== A8K962 (cDNA FLJ77827, highly similar to Human upstream binding factor (hUBF)) in Homo sapiens ==

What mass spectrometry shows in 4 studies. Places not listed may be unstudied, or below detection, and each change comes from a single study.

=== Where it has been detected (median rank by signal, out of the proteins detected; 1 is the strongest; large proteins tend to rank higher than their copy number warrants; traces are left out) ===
coronary artery smooth muscle cells  no. 1800 of 3600 (2 studies, 1300 to 2200)
hTERT-BJ-5ta fibroblasts  no. 1600 of 2300 (1 study)

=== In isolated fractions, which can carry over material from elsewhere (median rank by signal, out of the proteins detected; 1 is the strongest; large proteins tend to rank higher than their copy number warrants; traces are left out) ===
RPE-1 cells, cell-derived extracellular matrix  no. 330 of 1200 (1 study)